# Vitis vinifera VIT_06s0009g00260 (Serine/threonine-protein phosphatase)

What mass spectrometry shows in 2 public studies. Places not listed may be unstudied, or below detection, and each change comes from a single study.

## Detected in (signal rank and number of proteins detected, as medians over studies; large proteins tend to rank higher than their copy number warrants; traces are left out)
* leaf [no. 1500 of 2300 (1 study)]
* leaf petiole (Vitis vinifera with Grapevine red blotch virus) [no. 2500 of 4000 (1 study)]

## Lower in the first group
* veraison vs pre-veraison, in berry mesocarp of Niagara Rosada grapevine: 2× (n=3)
* post-veraison vs pre-veraison, in berry mesocarp of Niagara Rosada grapevine: 2.8× (n=3)